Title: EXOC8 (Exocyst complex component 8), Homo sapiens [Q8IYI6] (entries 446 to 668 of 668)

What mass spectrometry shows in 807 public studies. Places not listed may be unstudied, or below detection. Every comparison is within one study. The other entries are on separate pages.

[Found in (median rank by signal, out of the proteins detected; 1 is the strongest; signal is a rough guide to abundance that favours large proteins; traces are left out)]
* Kasumi-1 cells [#2700 of 4500 (3 studies, 1300 to 2800)]
* SK-N-BE(2) cells [#3300 of 6600 (2 studies, 3100 to 3500)]
* KMS-34 cells [#2800 of 4700 (1 study)]
* neural progenitor cells [#3500 of 7300 (3 studies, 3200 to 4500)]
* skull [#2900 of 5100 (1 study)]
* intestinal organoid monolayers (Homo sapiens with microbial community) [#3300 of 6300 (1 study)]
* dentate gyrus [#2900 of 4900 (1 study)]
* cultured adipocytes [#3200 of 6000 (1 study)]
* WM239A cells [#3500 of 7200 (1 study)]
* myocardium [#3200 of 6000 (1 study)]
* parietal cortex [#2500 of 3700 (1 study)]
* tonsil [#2900 of 5000 (1 study)]
* SU.86.86 cells [#3700 of 7900 (1 study)]
* LS174T cells [#3200 of 6000 (1 study)]
* SD-1 cells [#3100 of 5700 (1 study)]
* DLD-1 cells [#3700 of 7800 (4 studies, 2900 to 3800)]
* NLF cells [#2500 of 3600 (1 study)]
* AML cells [#3200 of 5800 (4 studies, 760 to 4200)]
* pelvis bone marrow [#3100 of 5500 (1 study)]
* HEL92.1.7 cells [#3200 of 5800 (1 study)]
* jejunal enteroids [#3400 of 6700 (1 study)]
* epidermis of skin equivalent [#2500 of 3700 (1 study)]
* RCC4 cells [#3300 of 6300 (1 study)]
* vertebra bone marrow [#3100 of 5400 (1 study)]
* trophectoderm-like cells [#3900 of 8600 (1 study)]
* neutrophils [#3000 of 5000 (1 study)]
* colon goblet cells [#3500 of 6800 (1 study)]
* MM6 cells [#3200 of 5900 (1 study)]
* MOLM-13 cells [#3200 of 5800 (3 studies, 1700 to 3700)]
* OV81.2 cells [#3600 of 7200 (1 study)]
* HepG2 cells [#3600 of 7200 (15 studies, middle half 3000 to 4200)]
* OKF6/TERT1 cells [#2700 of 4100 (1 study)]
* kidney [#2700 of 3900 (3 studies, 1500 to 2900)]
* prostate cancer cells [#3900 of 8400 (2 studies, 3600 to 4200)]
* SIG-M5 cells [#3300 of 5800 (1 study)]
* head and neck squamous cell carcinoma tumor [#4100 of 9200 (1 study)]
* breast [#3500 of 6600 (2 studies, 2600 to 4300)]
* iPSC-derived cardiomyocytes [#3400 of 6400 (4 studies, 2800 to 3600)]
* AC16 cells [#3400 of 6500 (2 studies, 3200 to 3700)]
* N/TERT-1 keratinocytes [#3500 of 6900 (1 study)]
* brainstem [#2700 of 4000 (1 study)]
* PL-21 cells [#3300 of 5700 (1 study)]
* cultured cancer cells [#3900 of 8300 (1 study)]
* VCaP cells [#3600 of 7100 (1 study)]
* Ewing sarcoma xenograft tumors (Homo sapiens with Mus musculus) [#3200 of 5600 (1 study)]
* THP-1 cells [#3400 of 6100 (8 studies, middle half 2700 to 3600)]
* HFF cells infected with parasites (Toxoplasma gondii with Homo sapiens) [#2800 of 4000 (1 study)]
* OCI-AML3 cells [#3100 of 5200 (2 studies, 2800 to 3400)]
* SK-N-BE(2) cells (Homo sapiens with Human alphaherpesvirus 3) [#3300 of 5600 (1 study)]
* SKM-1 cells [#3400 of 6000 (1 study)]
* mobilized peripheral blood CD34+ cells [#4000 of 8300 (1 study)]
* JHOC-5 cells [#3600 of 6900 (2 studies, 2800 to 4500)]
* CD4+ CAR-T cells [#3100 of 5100 (1 study)]
* Ramos cells [#3600 of 6700 (2 studies, 3500 to 3600)]
* colon cancer cells [#3400 of 6100 (1 study)]
* ML-2 cells [#3300 of 5800 (1 study)]
* skin tumor [#3500 of 6500 (1 study)]
* dental pulp stem cells [#2900 of 4400 (1 study)]
* NCI-H292 cells [#3400 of 6000 (1 study)]
* pluripotent stem cells [#3300 of 5600 (1 study)]
* colon [#3100 of 4800 (3 studies, 2500 to 3300)]
* MUTZ-3 cells [#2900 of 4200 (1 study)]
* leukemic stem/progenitor cells [#3900 of 7800 (1 study)]
* stem cell-derived cerebral organoids [#3300 of 5600 (1 study)]
* 143B cells [#3000 of 4500 (1 study)]
* proximal tubular epithelial cells [#3600 of 6400 (1 study)]
* liver [#3400 of 5800 (8 studies, middle half 3000 to 3800)]
* THP-1 macrophages [#3200 of 5200 (4 studies, 1900 to 3400)]
* induced pluripotent stem cells [#4000 of 7800 (12 studies, middle half 3300 to 4200)]
* skull bone marrow [#3000 of 4300 (1 study)]
* SEM cells [#4100 of 8100 (1 study)]
* RS4;11 cells [#3500 of 5800 (1 study)]
* A549 cells (Homo sapiens with Human adenovirus C serotype 5) [#3400 of 5600 (1 study)]
* articular chondrocytes [#3900 of 7200 (1 study)]
* AGS cells [#3400 of 5300 (3 studies, 3300 to 3400)]
* H460 cells [#3800 of 6500 (1 study)]
* HBEC3-KT cells [#3200 of 4600 (1 study)]
* luminal progenitor cells [#3600 of 5800 (1 study)]
* transplanted colon organoids [#3200 of 4700 (1 study)]
* CD4+CCR6- T cells [#3400 of 5000 (1 study)]
* A549-ACE2 cells (Homo sapiens with Severe acute respiratory syndrome-related coronavirus) [#3600 of 5700 (1 study)]
* RPMI-8226 cells [#3800 of 6200 (2 studies, 3300 to 4300)]
* LNCaP cells [#3900 of 6400 (4 studies, 3700 to 4000)]
* DKFZ-BT66 cells [#3700 of 5700 (1 study)]
* DU145 cells [#3900 of 6200 (2 studies, 3400 to 4300)]
* LPS141 cells [#4000 of 6600 (1 study)]
* CD8+ CAR-T cells [#3900 of 6400 (1 study)]
* HMy2.C1R cells [#4400 of 7700 (1 study)]
* SK-MEL-2 cells [#4100 of 6600 (1 study)]
* jejunal mucosa [#4100 of 6400 (1 study)]
* A2780 cells [#4500 of 7300 (3 studies, 2700 to 4600)]
* EBC-1 cells [#4500 of 7100 (1 study)]
* BE(2)-C cells [#4600 of 7400 (1 study)]
* OPM-2 cells [#4900 of 8100 (1 study)]
* hippocampal graft (Homo sapiens with Mus musculus) [#5100 of 7600 (1 study)]
* LP-1 cells [#5500 of 8100 (1 study)]

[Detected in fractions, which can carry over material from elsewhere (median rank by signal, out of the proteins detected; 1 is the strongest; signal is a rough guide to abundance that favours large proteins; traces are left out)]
* fibroblasts, organelles [#780 of 6700 (1 study)]
* fetal cortex cerebroids, insoluble extracellular matrix fraction [#490 of 2500 (1 study)]
* fibroblasts, organelles (Homo sapiens with Murine respirovirus) [#840 of 6700 (1 study)]
* PANC-1 cells, extracellular vesicles [#590 of 2500 (1 study)]
* LAPC-4 cells, extracellular vesicles [#900 of 5600 (1 study)]
* plasma cells, cell surface [#820 of 3500 (1 study)]
* Expi293F cells, extracellular vesicles [#790 of 2900 (1 study)]
* IMR-90 cells, insoluble fraction [#1300 of 7300 (1 study)]
* fibroblasts, nucleus (Homo sapiens with Murine respirovirus) [#1300 of 6600 (1 study)]
* fibroblasts, nucleus [#1300 of 6600 (1 study)]
* Jurkat cells, extracellular vesicles [#1000 of 3600 (1 study)]
* PC-3 cells, membranes [#1200 of 4600 (1 study)]
* Huh7 cells, cytoplasm [#1400 of 5700 (1 study)]
* K562 cells, NP-40-soluble fraction [#1400 of 5400 (1 study)]
* cerebral cortex, synaptoneurosomes [#1500 of 5400 (1 study)]
* metastatic melanoma tissue, extracellular vesicles [#1600 of 6000 (1 study)]
* engineered vascular tissue, ECM-enriched extract (guanidine) [#2000 of 7800 (1 study)]
* cerebral cortex, microvessels [#1800 of 6100 (1 study)]
* engineered vascular tissue, soluble extract [#2200 of 8100 (1 study)]

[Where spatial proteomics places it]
* cytoplasm [MRC-5 cells, fibroblasts]
* plasma membrane (UniProt gives cytoplasm and perinuclear region) [U2OS cells, MRC-5 cells, HEK293 cells, THP-1 cells]
* cytosol, including cytoskeleton [HCC827 cells, NCI-H322 cells, U251 cells]

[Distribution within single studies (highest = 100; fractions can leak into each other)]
* ABC-1 cells 100, PC-3 cells 24, RERF-LC-KJ cells 12
* hepatic stellate cells 100, liver sinusoidal endothelial cells 67, Kupffer cells 23, hepatocytes 10
* foreskin fibroblasts 100, induced pluripotent stem cells 53, embryoid bodies 52
* Kasumi-1 cells 100, UT-7 cells 99, ME-1 cells 98, MV4-11 cells 95, down to MM1 cells 31
* TT cells 100, COR-L24 cells 42, KYSE-270 cells 34, SU.86.86 cells 28
* RPE1 cells 100, HEK293T cells 92, U2OS cells 72, HCT116 cells 56
* SNU-387 cells 100, SNU-182 cells 78, HuH-1 cells 64, PLC/PRF/5 cells 61, down to HuH-6 cells 31
* Panc 10.05 cells 100, HPAC cells 67, PANC-1 cells 53, AsPC-1 cells 42, down to SW1990 cells 40
* SNU-387 cells 100, SNU-182 cells 78, HuH-1 cells 65, PLC/PRF/5 cells 62, down to Huh-6 cells 31
* fractions of HEK293T cells: whole 100, microsomes 91, REEP5-positive ER membrane vesicles 52

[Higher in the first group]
* human Calu-3 cells; SARS-CoV-2 infection (24 h) vs mock: 1.5-fold (n=3)
* human cerebral organoids derived from stem cells; day 70 vs day 0 of differentiation: 1.4-fold (n=4)
* human cerebral organoids derived from stem cells; day 120 vs day 0 of differentiation: 1.4-fold (n=4)
* 10-week cortical organoids differentiated from human induced pluripotent stem cells vs human induced pluripotent stem cells (UCLiOO017-A-1 line); cortical organoids (IDMA medium) vs undifferentiated iPSCs: 2.9-fold (n=3)
* 10-week cortical organoids differentiated from human induced pluripotent stem cells vs human induced pluripotent stem cells (UCLiOO017-A-1 line); cortical organoids (BrainPhys medium) vs undifferentiated iPSCs: 2.2-fold (n=3)
* human neural stem cells differentiated in culture for 14 days vs human neural stem cells in culture; 14 days of differentiation (PBS) vs undifferentiated: 1.9-fold (n=3)
* embryoid bodies differentiated from human HS980 embryonic stem cells vs human HS980 embryonic stem cells; embryoid body differentiation vs undifferentiated stem cells: 1.3-fold (n=3)
* human HaCaT keratinocytes; high-irradiance red light vs dark control: quantified only in red light (n=4)
* human HCC827 lung adenocarcinoma cells; gefitinib-resistant HCC827/GR vs parental HCC827: 1.6-fold (n=3)
* human HEK293T cells; MLN4924 vs DMSO in complete medium: 1.6-fold (n=4)
* induced hepatocytes differentiated from human iPSCs in culture vs human induced pluripotent stem cells; induced hepatocytes vs iPSCs, both control: 1.5-fold (n=5)
* human hiPSC-derived Ngn2-induced neurons vs human hiPSCs; Ngn2-induced neurons (18 days) vs hiPSCs: 4-fold (n=2)
* H9 human embryonic stem cells differentiating into induced neurons by NGN2 induction; day 1 vs day 0 of neuronal differentiation: 1.3-fold (n=2)
* H9 human embryonic stem cells differentiating into induced neurons by NGN2 induction; day 2 vs day 0 of neuronal differentiation: 1.3-fold (n=2)
* H9 human embryonic stem cells differentiating into induced neurons by NGN2 induction; day 4 vs day 0 of neuronal differentiation: 1.5-fold (n=2)
* H9 human embryonic stem cells differentiating into induced neurons by NGN2 induction; day 6 vs day 0 of neuronal differentiation: 1.5-fold (n=2); this study has 3 more such comparisons
* human iPSC-derived cells carrying doxycycline-inducible NGN2, cultured feeder-free; day 7 of neuronal induction vs undifferentiated iPSCs: 2.9-fold (n=3)
* human iPSC-derived cells carrying doxycycline-inducible NGN2, cultured feeder-free; day 14 of neuronal induction vs undifferentiated iPSCs: 3.3-fold (n=3)
* human iPSC-derived cardiomyocytes; day 60 vs day 5 of maturation, wild type: 2.4-fold (n=3)
* human iPSC-derived cardiomyocytes; day 60 vs day 5 of maturation, cTnC D65A mutant: 2.6-fold (n=3)
* human iPSC-derived endothelial cells vs human induced pluripotent stem cells; iPSC-derived endothelial cells (day 21) vs undifferentiated iPSCs: 2.4-fold (n=3)
* human induced pluripotent stem cells differentiated into keratinocytes in culture; day 17 of differentiation vs day 0: 1.9-fold (n=5)
* human KOLF2.1J iPSCs differentiated into neurons in culture; day 7 of neuronal differentiation vs undifferentiated iPSCs: 2.3-fold (n=5)
* human KOLF2.1J iPSCs differentiated into neurons in culture; day 10 of neuronal differentiation vs undifferentiated iPSCs: 2.7-fold (n=5)
* human KOLF2.1J iPSCs differentiated into neurons in culture; day 14 of neuronal differentiation vs undifferentiated iPSCs: 2.8-fold (n=5)
* human KOLF2.1J iPSCs differentiated into neurons in culture; day 21 of neuronal differentiation vs undifferentiated iPSCs: 3.1-fold (n=5)
* human KOLF2.1J iPSCs differentiated into neurons in culture; day 28 of neuronal differentiation vs undifferentiated iPSCs: 3.2-fold (n=5)
* human NGN3-inducible iPSC-derived neurons (NGN3m line) differentiated in culture; day 5 vs day 0 of doxycycline-induced NGN3 differentiation: 2-fold (n=3)
* human NGN3-inducible iPSC-derived neurons (NGN3m line) differentiated in culture; day 5 vs day 3 of doxycycline-induced NGN3 differentiation: 2.7-fold (n=3)
* human Ff-I01 iPSCs differentiated into hepatocyte-like cells in 2D culture; day 4 of differentiation vs day 0 iPSCs: 1.4-fold (n=2)
* human Ff-I01 iPSCs differentiated into hepatocyte-like cells in 2D culture; day 7 of differentiation vs day 0 iPSCs: 1.4-fold (n=3)
* human Ff-I01 iPSCs differentiated into hepatocyte-like cells in 2D culture; day 9 of differentiation vs day 0 iPSCs: 1.8-fold (n=3)
* human Ff-I01 iPSCs differentiated into hepatocyte-like cells in 2D culture; day 11 of differentiation vs day 0 iPSCs: 1.7-fold (n=3); this study has 3 more such comparisons
* immortalized human KM155C25 skeletal muscle satellite cells; differentiation day 3 (72 h) vs proliferating myoblasts (day -1): 1.4-fold (n=3)
* immortalized human KM155C25 skeletal muscle satellite cells; differentiation day 4 (96 h) vs proliferating myoblasts (day -1): 1.6-fold (n=3)
* human MCF7 breast cancer cells; long-term estrogen deprivation vs parental regular medium: 1.5-fold (n=3)
* human MDA-MB-231 breast cancer cells; palbociclib (7 days) vs DMSO, in serum-containing medium: 1.4-fold (n=2)
* human MDA-MB-231 breast cancer cells; palbociclib (7 days) vs DMSO, serum-free medium for the last 24 h: 1.4-fold (n=3)
* human ReNcell neural stem cells differentiated into neurons; day 8 vs day 0 of neuronal induction, 2D culture: 1.8-fold (n=2)
* human ReNcell neural stem cells differentiated into neurons; day 18 vs day 0 of neuronal induction, 2D culture: 1.8-fold (n=2)
* human ReNcell neural stem cells differentiated into neurons; day 8 vs day 0 of neuronal induction, 3D culture: 1.5-fold (n=2)
* human ReNcell neural stem cells differentiated into neurons; day 18 vs day 0 of neuronal induction, 3D culture: 1.7-fold (n=2)
* human SH-SY5Y neuroblastoma cells; differentiated vs undifferentiated, wild type: 1.8-fold (n=3)
* skin tape strips from adults with moderate-to-severe atopic dermatitis, abrocitinib arm; abrocitinib 4 weeks vs before treatment, lesional skin: 1.7-fold (n=11)
* human SUM159 breast cancer cells; MZ1-resistant vs parental: 1.6-fold (n=4)
* human naive pluripotent stem cells differentiated in 2D culture toward trophectoderm; 2% DMSO vs N2B27 medium without DMSO: 2-fold

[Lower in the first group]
* primary human brain astrocytes cultured from healthy cortical tissue; HIV-1 and SARS-CoV-2 co-infection vs mock: 1.4-fold (n=3)
* primary B cells isolated from human peripheral blood and cultured; EBV infection (4 days) vs uninfected: 1.4-fold (n=3)
* primary B cells isolated from human peripheral blood and cultured; EBV infection (7 days) vs uninfected: 1.5-fold (n=3)
* primary B cells isolated from human peripheral blood and cultured; EBV infection (14 days) vs uninfected: 1.7-fold (n=3)
* primary B cells isolated from human peripheral blood and cultured; EBV infection (28 days) vs uninfected: 1.7-fold (n=3)
* circulating blood neutrophils from adult humans; ARDS survivors (3-6 months after admission) vs healthy controls: 3.2-fold (n=8)
* esophageal biopsies from humans; Barrett's esophagus vs normal esophagus: 2.8-fold (n=5)
* frontal cortex tissue homogenates from human donors; cerebral amyloid angiopathy vs non-demented controls (Braak 0-3): 1.5-fold (n=5)
* human induced pluripotent stem cells 201B7 vs human dermal fibroblasts HDF1388 in culture; iPSC 201B7 vs parental dermal fibroblasts: 2.3-fold (n=3)
* infrarenal abdominal aorta tissue from human adults; aneurysm tissue without thrombus vs control aorta: 1.9-fold (n=5)
* lysosomes isolated by Lyso-IP from human K562 CRISPRi cells (total lysosomal extract); ATP6V1E1 knockdown vs non-targeting control: 1.5-fold (n=3)
* human LNCaP prostate cancer cells vs human RWPE-1 benign prostate epithelial cells; LNCaP prostate cancer cells vs benign RWPE-1 cells, both in MEM: 1.7-fold (n=3)
* extracellular vesicles secreted by human MOLM-14 acute myeloid leukemia cells; 100 nM crenolanib vs DMSO control: 1.4-fold (n=3)
* extracellular vesicles secreted by human MOLM-14 acute myeloid leukemia cells; 10 nM crenolanib plus 50 nM HPI-1 vs DMSO control: 1.4-fold (n=3)
* human THP-1 cells; Semliki Forest virus infection vs mock: 1.5-fold (n=4)
* urothelial bladder cancer tissue from patients; stage T2-T3 grade 3 vs stage Ta grade 1 tumours: 4.1-fold (n=6)

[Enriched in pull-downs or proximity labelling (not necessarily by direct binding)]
* Sec61b pull-downs from human HEK293 cells; wild-type Sec61b pull-down vs control pull-down: 5.8-fold (n=2)
* Sec61b pull-downs from human HEK293 cells; wild-type Sec61b pull-down with ER stress-inducing drug vs control pull-down: 5.5-fold (n=2)
* anti-HA immunoprecipitates from human HEK293 cells stably expressing GFP or HA-tagged mouse iRhom2; wild-type iRhom2-3xHA pull-down vs GFP control: quantified only in wild-type iRhom2 (n=3)
* Strep affinity pull-downs from human HEK293T cells; TwinStrep-AMPK alpha1 pull-down vs vector control pull-down: 3.9-fold (n=3)
* anti-FLAG pull-downs from human MDA-MB-231 cells; Flag-UBL3 pull-down vs Flag empty vector: quantified only in Flag-UBL3 (n=3)

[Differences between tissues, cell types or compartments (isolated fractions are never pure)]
* Homo sapiens A549 cells; late vs early endosomes, infected without amphotericin B: 1.9-fold lower (n=3)
* Homo sapiens CD4+ T cells; nucleus vs cytosol, resting cells: 2.5-fold lower (n=3)
* Homo sapiens CD4+ T cells; membrane/organelle fraction vs cytosol, resting cells: 1.7-fold lower (n=3)
* Homo sapiens; fibroblasts vs iPSCs: 1.9-fold higher (n=3)
* Homo sapiens; foreskin fibroblasts vs H9 embryonic stem cells: 1.5-fold higher (n=3)
* Homo sapiens; foreskin fibroblasts vs HS980 embryonic stem cells: 1.3-fold higher (n=3)
* Homo sapiens; hepatic stellate cells vs hepatocytes: 9.3-fold higher (n=3)
* Homo sapiens iPSC-derived cortical neurons; neurites vs somata, wild-type ZNF804A: 1.8-fold higher (n=5)
* Homo sapiens; liver sinusoidal endothelial cells vs hepatocytes: 6.8-fold higher (n=3)
* Homo sapiens; hSYN1::dTomato+ neurons vs SOX2::EGFP+ progenitors at day 60: 1.4-fold higher (n=3)
* Homo sapiens; hSYN1::dTomato+ neurons vs SOX2::EGFP+ progenitors at day 90: 1.3-fold higher (n=3)
* Homo sapiens; hSYN1::dTomato+ neurons vs SOX2::EGFP+ progenitors at day 120: 1.4-fold higher (n=3)
* Homo sapiens; RKO cells vs iPSCs: 1.3-fold higher (n=3)
* human SW480 colorectal cancer cells; small extracellular vesicles vs cell lysate: quantified only in SW480 sEV (n=3)
* human SW620 colorectal cancer cells; small extracellular vesicles vs cell lysate: quantified only in SW620 sEV (n=3)
* Homo sapiens trophectoderm stem cells; extracellular vesicles vs whole cell lysate: 2-fold higher (n=6)

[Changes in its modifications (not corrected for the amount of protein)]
* S19 phosphorylation (Q8IYI6): human liver cancer cells; PIM3 overexpression vs control: 3.9-fold higher (n=3)
* S19 phosphorylation (Q8IYI6): human MCF7 breast cancer cells; long-term estrogen-deprived (LTED) cells in their own estrogen-free medium vs parental cells in normal medium: 13-fold higher (n=3)
* S19 phosphorylation (Q8IYI6): human OVCAR-8 ovarian cancer cells; brigatinib (2.5 µM, 24 h) vs untreated: 2.4-fold lower (n=3)
* S19 phosphorylation (Q8IYI6): human retinal pigment epithelial cells; USP7 inhibitor (4 h) vs untreated: 1.8-fold lower (n=2)
* S19 phosphorylation (Q8IYI6): human RPE-1 retinal pigment epithelial cells; DYRK1A(WT)-SFB overexpression vs parental: 1.8-fold higher (n=4)
* S19 phosphorylation (Q8IYI6): human RPE-1 retinal pigment epithelial cells; kinase-dead DYRK1A(K188R)-SFB vs wild-type DYRK1A-SFB overexpression: 1.5-fold lower (n=4)
* S32 phosphorylation (Q8IYI6): human retinal pigment epithelial cells; USP7 inhibitor (2 h) vs untreated: 1.6-fold higher (n=3)
* S32 phosphorylation (Q8IYI6): human retinal pigment epithelial cells; USP7 inhibitor (4 h) vs untreated: 2.3-fold higher (n=2)
* S32 phosphorylation (Q8IYI6): human retinal pigment epithelial cells; okadaic acid vs untreated: 1.7-fold higher (n=3)
* S35 phosphorylation (Q8IYI6): human retinal pigment epithelial cells; USP7 inhibitor (2 h) vs untreated: 1.6-fold higher (n=3)
* S35 phosphorylation (Q8IYI6): human retinal pigment epithelial cells; USP7 inhibitor (4 h) vs untreated: 2.4-fold higher (n=2)
* S399 phosphorylation (Q8IYI6): human ML-1 cells; 10% serum (10 min) vs untreated: 5.3-fold lower (n=4)